# ctsla (Cathepsin La isoform X1), Danio rerio

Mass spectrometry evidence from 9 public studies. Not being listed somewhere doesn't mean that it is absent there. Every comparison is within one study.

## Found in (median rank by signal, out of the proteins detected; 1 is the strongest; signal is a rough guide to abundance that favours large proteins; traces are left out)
  endothelial cells — no. 280 of 2000 (1 study)
  embryo — no. 1100 of 4600 (2 studies, 920 to 1200)
  liver — no. 890 of 3000 (2 studies, 380 to 1400)
  PAC2 cells — no. 1400 of 6400 (1 study)
  larval trunk — no. 1600 of 5700 (1 study)
  atrium — no. 1700 of 5300 (1 study)
  ventricle — no. 2000 of 5000 (1 study)

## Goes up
  bbs1 knockout vs wild type [whole eyes of adult zebrafish]: 4.5x (n=4)
  day 14 (stationary phase) vs day 8 (exponential phase) [zebrafish PAC2 embryonic cell line cultured cells]: 2.8x (n=4)
  day 28 (late stationary phase) vs day 4 (early exponential phase) [zebrafish PAC2 embryonic cell line cultured cells]: 1.7x (n=3)